## CNN3 Calponin in Macaca mulatta

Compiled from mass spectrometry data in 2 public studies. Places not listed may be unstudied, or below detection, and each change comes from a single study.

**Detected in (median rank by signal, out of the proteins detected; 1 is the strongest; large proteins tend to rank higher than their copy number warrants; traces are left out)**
- aortic arch; #430 of 4800 (1 study)
- femoral artery; #430 of 3500 (1 study)
- lung; #590 of 6200 (1 study)
- uterus; #550 of 4800 (1 study)
- carotid artery; #660 of 4500 (1 study)
- cecum; #850 of 6500 (1 study)
- thyroid gland; #780 of 5000 (1 study)
- femoral vein; #840 of 3300 (1 study)
- skin of back; #1100 of 5300 (1 study)
- pituitary gland; #1300 of 7200 (1 study)
- fallopian tube; #1200 of 6400 (1 study)
- spleen; #1300 of 6400 (1 study)
- hippocampus; #1300 of 5800 (1 study)
- kidney; #1400 of 5900 (1 study)
- adrenal gland; #1600 of 7100 (1 study)
- ovary; #1300 of 4400 (1 study)
- duodenum; #1500 of 5900 (1 study)
- thymus; #1800 of 6800 (1 study)
- hypothalamus; #1800 of 6100 (1 study)
- stomach; #2000 of 6600 (1 study)
- supramarginal gyrus; #2000 of 6200 (1 study)
- ileocecum; #1900 of 5300 (1 study)
- facial skin; #1600 of 3400 (1 study)
- pancreas; #2000 of 5300 (1 study)
- frontal pole; #2400 of 6000 (1 study)
- superior temporal gyrus; #2400 of 6000 (1 study)
- liver; #2500 of 4900 (1 study)
- heart; #2200 of 3300 (1 study)

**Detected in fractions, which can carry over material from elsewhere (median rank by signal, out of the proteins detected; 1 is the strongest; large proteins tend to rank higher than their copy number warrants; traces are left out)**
- prefrontal cortex, heat-stable fraction; #340 of 1200 (1 study)